**Proteus mirabilis NADH-quinone oxidoreductase subunit I (nuoI)**

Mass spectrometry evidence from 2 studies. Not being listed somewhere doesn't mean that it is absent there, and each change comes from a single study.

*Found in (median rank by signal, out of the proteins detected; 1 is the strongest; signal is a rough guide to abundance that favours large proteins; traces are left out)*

- cultured cells | no. 810 of 1700 (1 study)
- biofilm (Proteus mirabilis with Escherichia coli with Enterococcus faecalis) | no. 2000 of 5700 (1 study)
- biofilm (Proteus mirabilis with Escherichia coli) | no. 1900 of 5300 (1 study)
- biofilm (Proteus mirabilis with Enterococcus faecalis) | no. 2000 of 5000 (1 study)